== Os08g0459300 (Os08g0459300 protein) in Oryza sativa ==

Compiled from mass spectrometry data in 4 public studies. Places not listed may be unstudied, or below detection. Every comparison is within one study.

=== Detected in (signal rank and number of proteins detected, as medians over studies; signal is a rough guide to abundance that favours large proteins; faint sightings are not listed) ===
- shoot	rank 1100 of 4300 (1 study)
- shoot (Oryza sativa with Rhizoctonia solani)	rank 1100 of 4300 (1 study)
- seedling	rank 1700 of 4200 (1 study)
- leaf	rank 2900 of 7700 (2 studies, 2500 to 3400)
- seed	rank 2900 of 6000 (1 study)

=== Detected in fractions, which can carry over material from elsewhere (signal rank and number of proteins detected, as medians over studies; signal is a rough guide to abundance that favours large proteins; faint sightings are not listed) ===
- shoot, extracellular vesicles	rank 130 of 3900 (1 study)
- shoot, extracellular vesicles (Oryza sativa with Rhizoctonia solani)	rank 140 of 3300 (1 study)